# Protein content of non-fluorescing regions of human high-grade glioma resected under 5-aminolevulinic acid guidance [1-229 of 4583]

Patients with high-grade glioma took 5-aminolevulinic acid by mouth a few hours before surgery. Tumour cells usually convert it through the heme pathway into protoporphyrin IX, which glows under blue light and guides resection. These samples come from tumour regions that stayed non-fluorescent, confirmed by measuring protoporphyrin IX in the tissue, and include both IDH-wild-type and IDH-mutant tumours.

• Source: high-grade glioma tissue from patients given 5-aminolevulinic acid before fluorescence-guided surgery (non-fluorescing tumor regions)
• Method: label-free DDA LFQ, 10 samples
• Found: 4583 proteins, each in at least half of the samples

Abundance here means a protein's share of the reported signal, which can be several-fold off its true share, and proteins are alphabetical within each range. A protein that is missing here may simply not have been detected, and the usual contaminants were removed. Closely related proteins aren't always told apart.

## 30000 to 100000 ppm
{"Gene": "GFAP", "Description": "Glial fibrillary acidic protein"}
{"Gene": "HBA1", "Description": "Hemoglobin subunit alpha"}
{"Gene": "HBB", "Description": "Hemoglobin subunit beta"}

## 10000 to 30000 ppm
{"Gene": "ACTG1", "Protein name": "Actin, cytoplasmic 2"}
{"Gene": "ALB", "Protein name": "Albumin"}
{"Gene": "GAPDH", "Protein name": "Glyceraldehyde-3-phosphate dehydrogenase"}
{"Gene": "H2AC20/H2AC18", "Protein name": "Histone H2A type 2-C"}
{"Gene": "H2BC4/H2BC14/H2BC15/…", "Protein name": "Histone H2B type 1-C/E/F/G/I"}
{"Gene": "TUBA1B", "Protein name": "Tubulin alpha-1B chain"}
{"Gene": "TUBB4B", "Protein name": "Tubulin beta-4B chain"}
{"Gene": "VIM", "Protein name": "Vimentin"}

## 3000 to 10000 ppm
{"Gene name": "ACTB", "Protein name": "Actin, cytoplasmic 1"}
{"Gene name": "ALDOC", "Protein name": "Fructose-bisphosphate aldolase C"}
{"Gene name": "CFL1", "Protein name": "Cofilin-1"}
{"Gene name": "CKB", "Protein name": "Creatine kinase B-type"}
{"Gene name": "CRYAB", "Protein name": "Alpha-crystallin B chain"}
{"Gene name": "DPYSL2", "Protein name": "Dihydropyrimidinase-related protein 2"}
{"Gene name": "EEF1A1/EEF1A1P5", "Protein name": "Elongation factor 1-alpha 1"}
{"Gene name": "ENO1", "Protein name": "Alpha-enolase"}
{"Gene name": "FGB", "Protein name": "Fibrinogen beta chain"}
{"Gene name": "H3-3A", "Protein name": "Histone H3.3"}
{"Gene name": "H4C1", "Protein name": "Histone H4"}
{"Gene name": "HBD", "Protein name": "Hemoglobin subunit delta"}
{"Gene name": "MBP", "Protein name": "Myelin basic protein"}
{"Gene name": "PEBP1", "Protein name": "Phosphatidylethanolamine-binding protein 1"}
{"Gene name": "PKM", "Protein name": "Pyruvate kinase PKM"}
{"Gene name": "PLP1", "Protein name": "Myelin proteolipid protein"}
{"Gene name": "PPIA", "Protein name": "Peptidyl-prolyl cis-trans isomerase A"}
{"Gene name": "PRDX1", "Protein name": "Peroxiredoxin-1"}
{"Gene name": "TPI1", "Protein name": "Triosephosphate isomerase"}
{"Gene name": "TUBA1A", "Protein name": "Tubulin alpha-1A chain"}
{"Gene name": "TUBB2A", "Protein name": "Tubulin beta-2A chain"}
{"Gene name": "TUBB4A", "Protein name": "Tubulin beta-4A chain"}
{"Gene name": "YWHAE", "Protein name": "14-3-3 protein epsilon"}

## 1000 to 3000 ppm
{"Gene": "ABCB9", "Description": "ABC-type oligopeptide transporter ABCB9"}
{"Gene": "ALDOA", "Description": "Fructose-bisphosphate aldolase A"}
{"Gene": "ANXA2/ANXA2P2", "Description": "Annexin A2"}
{"Gene": "ANXA5", "Description": "Annexin A5"}
{"Gene": "ATP1A1", "Description": "Sodium/potassium-transporting ATPase subunit alpha-1"}
{"Gene": "ATP1A2", "Description": "Sodium/potassium-transporting ATPase subunit alpha-2"}
{"Gene": "ATP5F1A", "Description": "ATP synthase F(1) complex subunit alpha, mitochondrial"}
{"Gene": "ATP5F1B", "Description": "ATP synthase F(1) complex subunit beta, mitochondrial"}
{"Gene": "BASP1", "Description": "Brain acid soluble protein 1"}
{"Gene": "BTK", "Description": "Tyrosine-protein kinase BTK"}
{"Gene": "CA1", "Description": "Carbonic anhydrase 1"}
{"Gene": "CALM3/CALM2/CALM1", "Description": "Calmodulin-3"}
{"Gene": "CD81", "Description": "CD81 antigen"}
{"Gene": "CD9", "Description": "CD9 antigen"}
{"Gene": "CLTC", "Description": "Clathrin heavy chain 1"}
{"Gene": "CNP", "Description": "2',3'-cyclic-nucleotide 3'-phosphodiesterase"}
{"Gene": "COL1A1", "Description": "Collagen alpha-1(I) chain"}
{"Gene": "CS", "Description": "Citrate synthase, mitochondrial"}
{"Gene": "DBI", "Description": "Acyl-CoA-binding protein"}
{"Gene": "ENO2", "Description": "Gamma-enolase"}
{"Gene": "FGA", "Description": "Fibrinogen alpha chain"}
{"Gene": "FGG", "Description": "Fibrinogen gamma chain"}
{"Gene": "GAP43", "Description": "Neuromodulin"}
{"Gene": "GDI1", "Description": "Rab GDP dissociation inhibitor alpha"}
{"Gene": "GDI2", "Description": "Rab GDP dissociation inhibitor beta"}
{"Gene": "GLUD1", "Description": "Glutamate dehydrogenase 1, mitochondrial"}
{"Gene": "GLUL", "Description": "Glutamine synthetase"}
{"Gene": "GNAI2", "Description": "Guanine nucleotide-binding protein G(i) subunit alpha-2"}
{"Gene": "GNAO1", "Description": "Guanine nucleotide-binding protein G(o) subunit alpha"}
{"Gene": "GNB1", "Description": "Guanine nucleotide-binding protein G(I)/G(S)/G(T) subunit beta-1"}
{"Gene": "GNB2", "Description": "Guanine nucleotide-binding protein G(I)/G(S)/G(T) subunit beta-2"}
{"Gene": "GSN", "Description": "Gelsolin"}
{"Gene": "GSTP1", "Description": "Glutathione S-transferase P"}
{"Gene": "H1-4", "Description": "Histone H1.4"}
{"Gene": "H2BC21/H2BC3/H2BC17/…", "Description": "Histone H2B type 2-E"}
{"Gene": "H3-7", "Description": "Histone H3-7"}
{"Gene": "HSP90AA1", "Description": "Heat shock protein HSP 90-alpha"}
{"Gene": "HSPA8", "Description": "Heat shock cognate 71 kDa protein"}
{"Gene": "HSPB1", "Description": "Heat shock protein beta-1"}
{"Gene": "HSPD1", "Description": "60 kDa heat shock protein, mitochondrial"}
{"Gene": "HSPE1", "Description": "10 kDa heat shock protein, mitochondrial"}
{"Gene": "IGHG1", "Description": "Immunoglobulin gamma-1 heavy chain"}
{"Gene": "IGHG2", "Description": "Immunoglobulin heavy constant gamma 2"}
{"Gene": "IGLC3/IGLC2", "Description": "Immunoglobulin lambda constant 3"}
{"Gene": "LDHA", "Description": "L-lactate dehydrogenase A chain"}
{"Gene": "LDHB", "Description": "L-lactate dehydrogenase B chain"}
{"Gene": "LGALS1", "Description": "Galectin-1"}
{"Gene": "MARCKS", "Description": "Myristoylated alanine-rich C-kinase substrate"}
{"Gene": "MDH1", "Description": "Malate dehydrogenase, cytoplasmic"}
{"Gene": "MDH2", "Description": "Malate dehydrogenase, mitochondrial"}
{"Gene": "MIF", "Description": "Macrophage migration inhibitory factor"}
{"Gene": "MT2A/MT1G/MT1M", "Description": "Metallothionein-2"}
{"Gene": "MYL6", "Description": "Myosin light polypeptide 6"}
{"Gene": "NEFL", "Description": "Neurofilament light polypeptide"}
{"Gene": "NEFM", "Description": "Neurofilament medium polypeptide"}
{"Gene": "P0DOX7", "Description": "Immunoglobulin kappa light chain"}
{"Gene": "PARK7", "Description": "Parkinson disease protein 7"}
{"Gene": "PFN1", "Description": "Profilin-1"}
{"Gene": "PGAM1", "Description": "Phosphoglycerate mutase 1"}
{"Gene": "PGK1", "Description": "Phosphoglycerate kinase 1"}
{"Gene": "PRDX2", "Description": "Peroxiredoxin-2"}
{"Gene": "PSAP", "Description": "Prosaposin"}
{"Gene": "QTRT1", "Description": "Queuine tRNA-ribosyltransferase catalytic subunit 1"}
{"Gene": "S100A6", "Description": "Protein S100-A6"}
{"Gene": "SEPTIN2", "Description": "Septin-2"}
{"Gene": "SEPTIN7", "Description": "Septin-7"}
{"Gene": "SFN", "Description": "14-3-3 protein sigma"}
{"Gene": "SLC1A3", "Description": "Excitatory amino acid transporter 1"}
{"Gene": "SLC25A3", "Description": "Solute carrier family 25 member 3"}
{"Gene": "SLC25A6", "Description": "ADP/ATP translocase 3"}
{"Gene": "SOD1", "Description": "Superoxide dismutase [Cu-Zn]"}
{"Gene": "SPTAN1", "Description": "Spectrin alpha chain, non-erythrocytic 1"}
{"Gene": "TF", "Description": "Serotransferrin"}
{"Gene": "TMSB4X", "Description": "Thymosin beta-4"}
{"Gene": "TPM4", "Description": "Tropomyosin alpha-4 chain"}
{"Gene": "TTN", "Description": "Titin"}
{"Gene": "TUBB", "Description": "Tubulin beta chain"}
{"Gene": "TUBB2B", "Description": "Tubulin beta-2B chain"}
{"Gene": "TUBB3", "Description": "Tubulin beta-3 chain"}
{"Gene": "TUFM", "Description": "Elongation factor Tu, mitochondrial"}
{"Gene": "UCHL1", "Description": "Ubiquitin carboxyl-terminal hydrolase isozyme L1"}
{"Gene": "VCAN", "Description": "Versican core protein"}
{"Gene": "VCP", "Description": "Transitional endoplasmic reticulum ATPase"}
{"Gene": "VDAC1", "Description": "Non-selective voltage-gated ion channel VDAC1"}
{"Gene": "VDAC2", "Description": "Non-selective voltage-gated ion channel VDAC2"}
{"Gene": "VPS18", "Description": "Vacuolar protein sorting-associated protein 18 homolog"}
{"Gene": "YWHAB", "Description": "14-3-3 protein beta/alpha"}
{"Gene": "YWHAG", "Description": "14-3-3 protein gamma"}
{"Gene": "YWHAQ", "Description": "14-3-3 protein theta"}
{"Gene": "YWHAZ", "Description": "14-3-3 protein zeta/delta"}

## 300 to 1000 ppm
{"Symbol": "ABCF1", "Name": "ATP-binding cassette sub-family F member 1"}
{"Symbol": "ACO2", "Name": "Aconitate hydratase, mitochondrial"}
{"Symbol": "ACTN1", "Name": "Alpha-actinin-1"}
{"Symbol": "ACTN4", "Name": "Alpha-actinin-4"}
{"Symbol": "ALDH2", "Name": "Aldehyde dehydrogenase, mitochondrial"}
{"Symbol": "ANKLE2", "Name": "Ankyrin repeat and LEM domain-containing protein 2"}
{"Symbol": "ANXA1", "Name": "Annexin A1"}
{"Symbol": "ANXA6", "Name": "Annexin A6"}
{"Symbol": "APOA1", "Name": "Apolipoprotein A-I"}
{"Symbol": "ARHGDIA", "Name": "Rho GDP-dissociation inhibitor 1"}
{"Symbol": "ATP1A3", "Name": "Sodium/potassium-transporting ATPase subunit alpha-3"}
{"Symbol": "ATP1B1", "Name": "Sodium/potassium-transporting ATPase subunit beta-1"}
{"Symbol": "ATP5F1D", "Name": "ATP synthase F(1) complex subunit delta, mitochondrial"}
{"Symbol": "ATP5PD", "Name": "ATP synthase peripheral stalk subunit d, mitochondrial"}
{"Symbol": "ATP5PO", "Name": "ATP synthase peripheral stalk subunit OSCP, mitochondrial"}
{"Symbol": "ATP6V1A", "Name": "V-type proton ATPase catalytic subunit A"}
{"Symbol": "B2M", "Name": "Beta-2-microglobulin"}
{"Symbol": "BCAN", "Name": "Brevican core protein"}
{"Symbol": "CA2", "Name": "Carbonic anhydrase 2"}
{"Symbol": "CALR", "Name": "Calreticulin"}
{"Symbol": "CAMK2A", "Name": "Calcium/calmodulin-dependent protein kinase type II subunit alpha"}
{"Symbol": "CANX", "Name": "Calnexin"}
{"Symbol": "CAP1", "Name": "Adenylyl cyclase-associated protein 1"}
{"Symbol": "CBR1", "Name": "Carbonyl reductase [NADPH] 1"}
{"Symbol": "CDC42", "Name": "Cell division control protein 42 homolog"}
{"Symbol": "CLU", "Name": "Clusterin"}
{"Symbol": "COL1A2", "Name": "Collagen alpha-2(I) chain"}
{"Symbol": "COX5A", "Name": "Cytochrome c oxidase subunit 5A, mitochondrial"}
{"Symbol": "CSRP1", "Name": "Cysteine and glycine-rich protein 1"}
{"Symbol": "CTSD", "Name": "Cathepsin D"}
{"Symbol": "DDAH1", "Name": "N(G),N(G)-dimethylarginine dimethylaminohydrolase 1"}
{"Symbol": "DOCK1", "Name": "Dedicator of cytokinesis protein 1"}
{"Symbol": "DPYSL3", "Name": "Dihydropyrimidinase-related protein 3"}
{"Symbol": "ECHS1", "Name": "Enoyl-CoA hydratase, mitochondrial"}
{"Symbol": "FLOT1", "Name": "Flotillin-1"}
{"Symbol": "FSCN1", "Name": "Fascin"}
{"Symbol": "GATAD2B", "Name": "Transcriptional repressor p66-beta"}
{"Symbol": "GPI", "Name": "Glucose-6-phosphate isomerase"}
{"Symbol": "GRAMD4", "Name": "GRAM domain-containing protein 4"}
{"Symbol": "H1-0", "Name": "Histone H1.0"}
{"Symbol": "H1-5", "Name": "Histone H1.5"}
{"Symbol": "H2AX", "Name": "Histone H2AX"}
{"Symbol": "HADHA", "Name": "Trifunctional enzyme subunit alpha, mitochondrial"}
{"Symbol": "HMGB1/HMGB1P1", "Name": "High mobility group protein B1"}
{"Symbol": "HNRNPA2B1", "Name": "Heterogeneous nuclear ribonucleoproteins A2/B1"}
{"Symbol": "HNRNPC", "Name": "Heterogeneous nuclear ribonucleoproteins C1/C2"}
{"Symbol": "HNRNPD", "Name": "Heterogeneous nuclear ribonucleoprotein D0"}
{"Symbol": "HNRNPK", "Name": "Heterogeneous nuclear ribonucleoprotein K"}
{"Symbol": "HNRNPU", "Name": "Heterogeneous nuclear ribonucleoprotein U"}
{"Symbol": "HSP90AB1", "Name": "Heat shock protein HSP 90-beta"}
{"Symbol": "HSP90B1", "Name": "Endoplasmin"}
{"Symbol": "HSPA1B/HSPA1A", "Name": "Heat shock 70 kDa protein 1B"}
{"Symbol": "HSPA1L", "Name": "Heat shock 70 kDa protein 1-like"}
{"Symbol": "HSPA5", "Name": "Endoplasmic reticulum chaperone BiP"}
{"Symbol": "IDH2", "Name": "Isocitrate dehydrogenase [NADP], mitochondrial"}
{"Symbol": "IGHA1", "Name": "Immunoglobulin heavy constant alpha 1"}
{"Symbol": "IGHG3", "Name": "Immunoglobulin heavy constant gamma 3"}
{"Symbol": "IGKC", "Name": "Immunoglobulin kappa constant"}
{"Symbol": "INA", "Name": "Alpha-internexin"}
{"Symbol": "MACF1", "Name": "Microtubule-actin cross-linking factor 1, isoforms 1/2/3/4/5"}
{"Symbol": "MAP1B", "Name": "Microtubule-associated protein 1B"}
{"Symbol": "MCM5", "Name": "DNA replication licensing factor MCM5"}
{"Symbol": "MOG", "Name": "Myelin-oligodendrocyte glycoprotein"}
{"Symbol": "MT3", "Name": "Metallothionein-3"}
{"Symbol": "MYEF2", "Name": "Myelin expression factor 2"}
{"Symbol": "MYH9", "Name": "Myosin-9"}
{"Symbol": "NAPA", "Name": "Alpha-soluble NSF attachment protein"}
{"Symbol": "NCAM1", "Name": "Neural cell adhesion molecule 1"}
{"Symbol": "NME1", "Name": "Nucleoside diphosphate kinase A"}
{"Symbol": "PDIA3", "Name": "Protein disulfide-isomerase A3"}
{"Symbol": "PEA15", "Name": "Astrocytic phosphoprotein PEA-15"}
{"Symbol": "PGAP1", "Name": "GPI inositol-deacylase"}
{"Symbol": "PHB1", "Name": "Prohibitin 1"}
{"Symbol": "PLEC", "Name": "Plectin"}
{"Symbol": "PRDX3", "Name": "Thioredoxin-dependent peroxide reductase, mitochondrial"}
{"Symbol": "PRDX5", "Name": "Peroxiredoxin-5, mitochondrial"}
{"Symbol": "PRDX6", "Name": "Peroxiredoxin-6"}
{"Symbol": "RAB1A", "Name": "Ras-related protein Rab-1A"}
{"Symbol": "RAB6A", "Name": "Ras-related protein Rab-6A"}
{"Symbol": "RAC1", "Name": "Ras-related C3 botulinum toxin substrate 1"}
{"Symbol": "RAN", "Name": "GTP-binding nuclear protein Ran"}
{"Symbol": "RAP1B/RAP1BL", "Name": "Ras-related protein Rap-1b"}
{"Symbol": "RPLP1", "Name": "Large ribosomal subunit protein P1"}
{"Symbol": "RPLP2", "Name": "Large ribosomal subunit protein P2"}
{"Symbol": "RPS27A/UBA52/UBB/…", "Name": "Ubiquitin-ribosomal protein eS31 fusion protein"}
{"Symbol": "S100B", "Name": "Protein S100-B"}
{"Symbol": "SALL2/SALL1", "Name": "Sal-like protein 2"}
{"Symbol": "SEPTIN11", "Name": "Septin-11"}
{"Symbol": "SLC1A2", "Name": "Excitatory amino acid transporter 2"}
{"Symbol": "SOD2", "Name": "Superoxide dismutase [Mn], mitochondrial"}
{"Symbol": "SPTBN1", "Name": "Spectrin beta chain, non-erythrocytic 1"}
{"Symbol": "SRI", "Name": "Sorcin"}
{"Symbol": "STXBP1", "Name": "Syntaxin-binding protein 1"}
{"Symbol": "TKT", "Name": "Transketolase"}
{"Symbol": "TNC", "Name": "Tenascin"}
{"Symbol": "TPP1", "Name": "Tripeptidyl-peptidase 1"}
{"Symbol": "TPPP", "Name": "Tubulin polymerization-promoting protein"}
{"Symbol": "TUBA4A", "Name": "Tubulin alpha-4A chain"}
{"Symbol": "TUBB6", "Name": "Tubulin beta-6 chain"}
{"Symbol": "UBA1", "Name": "Ubiquitin-like modifier-activating enzyme 1"}
{"Symbol": "UNC13D", "Name": "Protein unc-13 homolog D"}
{"Symbol": "UQCRC1", "Name": "Cytochrome b-c1 complex subunit 1, mitochondrial"}
{"Symbol": "UQCRC2", "Name": "Cytochrome b-c1 complex subunit 2, mitochondrial"}
{"Symbol": "USP33", "Name": "Ubiquitin carboxyl-terminal hydrolase 33"}
{"Symbol": "YWHAH", "Name": "14-3-3 protein eta"}

Values are each protein's share of the total measured intensity, not absolute amounts. Hemoglobin chains, albumin, fibrinogens and immunoglobulins rank high, reflecting blood retained in resected brain tumour tissue. Glial fibrillary acidic protein, vimentin and creatine kinase B fit a glial tumour, while myelin proteolipid protein, myelin basic protein, CNP and neurofilament medium point to admixed white matter and neurons, consistent with some regions being taken from the infiltrating edge.